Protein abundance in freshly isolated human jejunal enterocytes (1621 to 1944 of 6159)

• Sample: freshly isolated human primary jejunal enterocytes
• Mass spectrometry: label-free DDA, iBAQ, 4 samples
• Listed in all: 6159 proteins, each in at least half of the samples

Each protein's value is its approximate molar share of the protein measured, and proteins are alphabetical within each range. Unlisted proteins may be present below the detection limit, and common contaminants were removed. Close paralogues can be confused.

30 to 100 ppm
Symbol	Description
AAAS	Aladin
ABCB10	ATP-binding cassette sub-family B member 10, mitochondrial
ABCB7	Iron-sulfur clusters transporter ABCB7, mitochondrial
ABHD16A	Phosphatidylserine lipase ABHD16A
ACAD8	Isobutyryl-CoA dehydrogenase, mitochondrial
ACAD9	Complex I assembly factor ACAD9, mitochondrial
ACOT9	Acyl-coenzyme A thioesterase 9, mitochondrial
ACSL3	Fatty acid CoA ligase Acsl3
Akr1d1	Aldo-keto reductase family 1 member D1
AMT	Aminomethyltransferase, mitochondrial
AP2M1	AP-2 complex subunit mu
APOL2	Apolipoprotein L2
ARPC1A	Actin-related protein 2/3 complex subunit 1A
ARSL	Arylsulfatase L
ASAH2	Neutral ceramidase
ATL2	Atlastin-2
ATP6AP1	V-type proton ATPase subunit S1
ATP6V0D1	V-type proton ATPase subunit d 1
ATP8B1	Phospholipid-transporting ATPase IC
ATPAF2	ATP synthase mitochondrial F1 complex assembly factor 2
AUP1	Lipid droplet-regulating VLDL assembly factor AUP1
BCL2L13	Bcl-2-like protein 13
BRI3BP	BRI3-binding protein
BROX	BRO1 domain-containing protein BROX
BSG	Basigin
BTD	Biotinidase
BTF3	Transcription factor BTF3
C19orf25	UPF0449 protein C19orf25
C9orf40	Uncharacterized protein C9orf40
CAPN2	Calpain-2 catalytic subunit
CARS2	Probable cysteine--tRNA ligase, mitochondrial
CASP3	Caspase-3
CASP7	Caspase-7
CCDC47	PAT complex subunit CCDC47
CD2AP	CD2-associated protein
CD36	Platelet glycoprotein 4
CD47	Leukocyte surface antigen CD47
CDH3	Cadherin-3
CDS2	Phosphatidate cytidylyltransferase 2
CERS2	Ceramide synthase 2
CGN	Cingulin
CGREF1	Cell growth regulator with EF hand domain protein 1
CHCHD10	Coiled-coil-helix-coiled-coil-helix domain-containing protein 10, mitochondrial
CHCHD4	Mitochondrial intermembrane space import and assembly protein 40
CHMP1A	Charged multivesicular body protein 1a
CHMP4C	Charged multivesicular body protein 4c
CHTOP	Chromatin target of PRMT1 protein
CLDN15	Claudin-15
CLPTM1	Putative lipid scramblase CLPTM1
COMMD9	COMM domain-containing protein 9
COPS7A	COP9 signalosome complex subunit 7a
COPS8	COP9 signalosome complex subunit 8
COQ6	Ubiquinone biosynthesis monooxygenase COQ6, mitochondrial
CORO7	Coronin-7
CPSF7	Cleavage and polyadenylation specificity factor subunit 7
CROT	Peroxisomal carnitine O-octanoyltransferase
CSNK2A1/CSNK2A3	Casein kinase II subunit alpha
CTSA	Lysosomal protective protein
CTSH	Pro-cathepsin H
CTTN	Src substrate cortactin
CYFIP1	Cytoplasmic FMR1-interacting protein 1
CYP2C19	Cytochrome P450 2C19
CYP2C9	Cytochrome P450 2C9
DBNL	Drebrin-like protein
DCTN1	Dynactin subunit 1
DCUN1D1	DCN1-like protein 1
DDB1	DNA damage-binding protein 1
DDI2	Protein DDI1 homolog 2
DHX15	ATP-dependent RNA helicase DHX15
DIAPH1	Protein diaphanous homolog 1
DNAJA1	DnaJ homolog subfamily A member 1
DNM1L	Dynamin-1-like protein
DPAGT1	UDP-N-acetylglucosamine--dolichyl-phosphate N-acetylglucosaminephosphotransferase
DPEP1	Dipeptidase 1
DPM1	Dolichol-phosphate mannosyltransferase subunit 1
DRG1	Developmentally-regulated GTP-binding protein 1
DUT	Deoxyuridine 5'-triphosphate nucleotidohydrolase, mitochondrial
DYNC1LI1	Cytoplasmic dynein 1 light intermediate chain 1
EIF3B	Eukaryotic translation initiation factor 3 subunit B
EIF4EBP2	Eukaryotic translation initiation factor 4E-binding protein 2
EIF5	Eukaryotic translation initiation factor 5
ELOC	Elongin-C
EMC1	ER membrane protein complex subunit 1
EML2	Echinoderm microtubule-associated protein-like 2
ESYT1	Extended synaptotagmin-1
FADD	FAS-associated death domain protein
FAM98B	Protein FAM98B
FAR1	Fatty acyl-CoA reductase 1
FARSA	Phenylalanine--tRNA ligase alpha subunit
FASN	Fatty acid synthase
FBLIM1	Filamin-binding LIM protein 1
FCGRT	IgG receptor FcRn large subunit p51
FERMT3	Fermitin family homolog 3
FKBP3	Peptidyl-prolyl cis-trans isomerase FKBP3
FKBP4	Peptidyl-prolyl cis-trans isomerase FKBP4
FLAD1	FAD synthase
FN3KRP	Ketosamine-3-kinase
FNTA	Protein farnesyltransferase/geranylgeranyltransferase type-1 subunit alpha
FOLH1/FOLH1B	Glutamate carboxypeptidase 2
FUT3	3-galactosyl-N-acetylglucosaminide 4-alpha-L-fucosyltransferase FUT3
G6PC1	Glucose-6-phosphatase catalytic subunit 1
GAA	Lysosomal alpha-glucosidase
GABARAPL1	Gamma-aminobutyric acid receptor-associated protein-like 1
GAK	Cyclin-G-associated kinase
GALK2	N-acetylgalactosamine kinase
GALNT1	Polypeptide N-acetylgalactosaminyltransferase 1
GALNT6	Polypeptide N-acetylgalactosaminyltransferase 6
GART	Trifunctional purine biosynthetic protein adenosine-3
GCLM	Glutamate--cysteine ligase regulatory subunit
GCSH	Glycine cleavage system H protein, mitochondrial
GDI1	Rab GDP dissociation inhibitor alpha
GET3	ATPase GET3
GHRL	Appetite-regulating hormone
Gnas	Guanine nucleotide-binding protein G(s) subunit alpha isoforms short
GNPNAT1	Glucosamine 6-phosphate N-acetyltransferase
GOLIM4	Golgi integral membrane protein 4
GOLT1A	Vesicle transport protein GOT1A
GOLT1B	Vesicle transport protein GOT1B
GON7	EKC/KEOPS complex subunit GON7
GOSR1	Golgi SNAP receptor complex member 1
GSTT1	Glutathione S-transferase theta-1
HBG2	Hemoglobin subunit gamma-2
HCCS	Holocytochrome c-type synthase
HDLBP	Vigilin
HGD	Homogentisate 1,2-dioxygenase
HMGN1	Non-histone chromosomal protein HMG-14
HMOX2	Heme oxygenase 2
HOOK2	Protein Hook homolog 2
HPCAL1/HPCA	Hippocalcin-like protein 1
HYI	Putative hydroxypyruvate isomerase
IDH3G	Isocitrate dehydrogenase [NAD] subunit gamma, mitochondrial
IFI35	Interferon-induced 35 kDa protein
IL18	Interleukin-18
IRGQ	Immunity-related GTPase family Q protein
KARS1	Lysine--tRNA ligase
KCMF1	E3 ubiquitin-protein ligase KCMF1
KPNA3	Importin subunit alpha-4
LAMTOR2	Ragulator complex protein LAMTOR2
LAMTOR3	Ragulator complex protein LAMTOR3
LAMTOR4	Ragulator complex protein LAMTOR4
LBR	Delta(14)-sterol reductase LBR
LEMD2	LEM domain-containing protein 2
LGALS1	Galectin-1
LMNB2	Lamin-B2
LNPK	Endoplasmic reticulum junction formation protein lunapark
LPGAT1	Acyl-CoA:lysophosphatidylglycerol acyltransferase 1
LRRC31	Leucine-rich repeat-containing protein 31
LRRC47	Leucine-rich repeat-containing protein 47
LSM2	U6 snRNA-associated Sm-like protein LSm2
LUZP1	Leucine zipper protein 1
MARCKS	Myristoylated alanine-rich C-kinase substrate
MARS1	Methionine--tRNA ligase, cytoplasmic
MBNL1	Muscleblind-like protein 1
MCFD2	Multiple coagulation factor deficiency protein 2
MEP1A	Meprin A subunit alpha
MESD	LRP chaperone MESD
MFF	Mitochondrial fission factor
MICU2	Calcium uptake protein 2, mitochondrial
MIEN1	Migration and invasion enhancer 1
MISP3	Uncharacterized protein MISP3
MLYCD	Malonyl-CoA decarboxylase, mitochondrial
MMAA	Methylmalonic aciduria type A protein, mitochondrial
MRPL10	Large ribosomal subunit protein uL10m
MRPL11	Large ribosomal subunit protein uL11m
MRPL15	Large ribosomal subunit protein uL15m
MRPL17	Large ribosomal subunit protein bL17m
MRPL40	Large ribosomal subunit protein mL40
MRPL42	Large ribosomal subunit protein mL42
MRPL44	Large ribosomal subunit protein mL44
MRPL45	Large ribosomal subunit protein mL45
MRPL53	Large ribosomal subunit protein mL53
MRPS14	Small ribosomal subunit protein uS14m
MRPS17	Small ribosomal subunit protein uS17m
MRPS21	Small ribosomal subunit protein bS21m
MSRA	Mitochondrial peptide methionine sulfoxide reductase
MT-ATP8	ATP synthase F(0) complex subunit 8
MT1X	Metallothionein-1X
MTAP	S-methyl-5'-thioadenosine phosphorylase
MTX1	Metaxin-1
MUC2	Mucin-2
NAGLU	Alpha-N-acetylglucosaminidase
Napg	Gamma-soluble NSF attachment protein
NAT1	Arylamine N-acetyltransferase 1
NDRG3	Protein NDRG3
NDUFAF2	NADH dehydrogenase [ubiquinone] 1 alpha subcomplex assembly factor 2
NDUFAF4	NADH dehydrogenase [ubiquinone] 1 alpha subcomplex assembly factor 4
NDUFC1	NADH dehydrogenase [ubiquinone] 1 subunit C1, mitochondrial
NIT2	Omega-amidase NIT2
NLRP6	NACHT, LRR and PYD domains-containing protein 6
NOMO2/NOMO3	BOS complex subunit NOMO2
NOP56	Nucleolar protein 56
NPC2	NPC intracellular cholesterol transporter 2
NT5DC1	5'-nucleotidase domain-containing protein 1
NUBP1	Cytosolic Fe-S cluster assembly factor NUBP1
NUCB2	Nucleobindin-2
NUDT8	Mitochondrial coenzyme A diphosphatase NUDT8
NUP62	Nuclear pore glycoprotein p62
OAS1	2'-5'-oligoadenylate synthase 1
OCLN	Occludin
OSGEP	tRNA N6-adenosine threonylcarbamoyltransferase
OVCA2	Esterase OVCA2
OXA1L	Mitochondrial inner membrane protein OXA1L
OXSR1	Serine/threonine-protein kinase OSR1
PARP10	Protein mono-ADP-ribosyltransferase PARP10
PCMT1	Protein-L-isoaspartate(D-aspartate) O-methyltransferase
PDCD5	Programmed cell death protein 5
PDE12	2',5'-phosphodiesterase 12
PDZD11	PDZ domain-containing protein 11
Pfdn6	Prefoldin subunit 6
PGAM5	Serine/threonine-protein phosphatase PGAM5, mitochondrial
PGM2	Phosphopentomutase
PGP	Glycerol-3-phosphate phosphatase
PGPEP1	Pyroglutamyl-peptidase 1
PHETA1	Sesquipedalian-1
PITPNA	Phosphatidylinositol transfer protein alpha isoform
PLA2G12B	Group XIIB secretory phospholipase A2-like protein
PLEKHS1	Pleckstrin homology domain-containing family S member 1
PNPT1	Polyribonucleotide nucleotidyltransferase 1, mitochondrial
Polr2h	DNA-directed RNA polymerases I, II, and III subunit RPABC3
Ppp1cc	Serine/threonine-protein phosphatase PP1-gamma catalytic subunit
PPP1R14D	Protein phosphatase 1 regulatory subunit 14D
Ppp2r2a	Serine/threonine-protein phosphatase 2A 55 kDa regulatory subunit B alpha isoform
PPP2R5D	Serine/threonine-protein phosphatase 2A 56 kDa regulatory subunit delta isoform
PRG2	Bone marrow proteoglycan
PRG3	Proteoglycan 3
PRKAA1	5'-AMP-activated protein kinase catalytic subunit alpha-1
PSMD8	26S proteasome non-ATPase regulatory subunit 8
PSPC1	Paraspeckle component 1
PTRHD1	Putative peptidyl-tRNA hydrolase PTRHD1
PYGB	Glycogen phosphorylase, brain form
PYM1	Partner of Y14 and mago
RAB27A	Ras-related protein Rab-27A
RABGGTA	Geranylgeranyl transferase type-2 subunit alpha
RABIF	Guanine nucleotide exchange factor MSS4
RCC1	Regulator of chromosome condensation
RDH11	Retinol dehydrogenase 11
RDH13	Retinol dehydrogenase 13
RDH14	Retinol dehydrogenase 14
REG4	Regenerating islet-derived protein 4
RNASE2	Non-secretory ribonuclease
Romo1	Reactive oxygen species modulator 1
Rpl8	Large ribosomal subunit protein uL2
Rps15	Small ribosomal subunit protein uS19
RRAS	Ras-related protein R-Ras
RUVBL1	RuvB-like 1
S100A8	Protein S100-A8
S100A9	Protein S100-A9
SAMHD1	Deoxynucleoside triphosphate triphosphohydrolase SAMHD1
SARNP	SAP domain-containing ribonucleoprotein
SBDS	Ribosome maturation protein SBDS
SCAMP3	Secretory carrier-associated membrane protein 3
SCO1	Protein SCO1 homolog, mitochondrial
SCPEP1	Retinoid-inducible serine carboxypeptidase
SDF4	45 kDa calcium-binding protein
SDR16C5	Epidermal retinol dehydrogenase 2
SDSL	Serine dehydratase-like
SEPHS1	Selenide, water dikinase 1
SF1	Splicing factor 1
Sf3b4	Splicing factor 3B subunit 4
SF3B6	Splicing factor 3B subunit 6
SFXN5	Sideroflexin-5
SH3BP1	SH3 domain-binding protein 1
SKIC8	Superkiller complex protein 8
Skp1	S-phase kinase-associated protein 1
SLC13A2	Solute carrier family 13 member 2
SLC15A1	Solute carrier family 15 member 1
SLC30A7	Zinc transporter 7
SLC36A1	Proton-coupled amino acid transporter 1
SLC3A1	Amino acid transporter heavy chain SLC3A1
SLC4A1	Band 3 anion transport protein
SMDT1	Essential MCU regulator, mitochondrial
SMIM20	Small integral membrane protein 20
SNAP23	Synaptosomal-associated protein 23
SNRNP200	U5 small nuclear ribonucleoprotein 200 kDa helicase
SNRPA	U1 small nuclear ribonucleoprotein A
SNX6	Sorting nexin-6
SPCS2	Signal peptidase complex subunit 2
SRC	Proto-oncogene tyrosine-protein kinase Src
SRP9	Signal recognition particle 9 kDa protein
SSH3	Protein phosphatase Slingshot homolog 3
ST14	Suppressor of tumorigenicity 14 protein
STAT1	Signal transducer and activator of transcription 1-alpha/beta
STK39	STE20/SPS1-related proline-alanine-rich protein kinase
STRAP	Serine-threonine kinase receptor-associated protein
STX7	Syntaxin-7
SUGT1	Protein SGT1 homolog
TAPBPL	Tapasin-related protein
TARS2	Threonine--tRNA ligase, mitochondrial
TDP2	Tyrosyl-DNA phosphodiesterase 2
TIMM23/TIMM23B	Mitochondrial import inner membrane translocase subunit Tim23
TIMM8A	Mitochondrial import inner membrane translocase subunit Tim8 A
TJP2	Tight junction protein 2
TM9SF4	Transmembrane 9 superfamily member 4
Tmco1	Calcium load-activated calcium channel
Tmem11	Transmembrane protein 11, mitochondrial
TMEM167A	Protein kish-A
TMEM19	Transmembrane protein 19
TMX2	Thioredoxin-related transmembrane protein 2
TOMM20	Mitochondrial import receptor subunit TOM20 homolog
TOR1AIP2	Torsin-1A-interacting protein 2
TRIM3	Tripartite motif-containing protein 3
TRMT10C	tRNA methyltransferase 10 homolog C
TRMT112	Multifunctional methyltransferase subunit TRM112-like protein
TSG101	Tumor susceptibility gene 101 protein
Tubb2a	Tubulin beta-2A chain
TXNDC12	Thioredoxin domain-containing protein 12
TXNRD1	Thioredoxin reductase 1, cytoplasmic
Ube2h	Ubiquitin-conjugating enzyme E2 H
UBXN4	UBX domain-containing protein 4
UQCC2	Ubiquinol-cytochrome c reductase complex assembly factor 2
UQCR11	Cytochrome b-c1 complex subunit 10
UROD	Uroporphyrinogen decarboxylase
VPS25	Vacuolar protein-sorting-associated protein 25
VPS29	Vacuolar protein sorting-associated protein 29
VPS36	Vacuolar protein-sorting-associated protein 36
WARS1	Tryptophan--tRNA ligase, cytoplasmic
WARS2	Tryptophan--tRNA ligase, mitochondrial
WBP2	WW domain-binding protein 2
WDR77	Methylosome protein WDR77
XPO1	Exportin-1
YIPF3	Protein YIPF3
ZMPSTE24	CAAX prenyl protease 1 homolog
ZNF207	BUB3-interacting and GLEBS motif-containing protein ZNF207
ZZEF1	Zinc finger ZZ-type and EF-hand domain-containing protein 1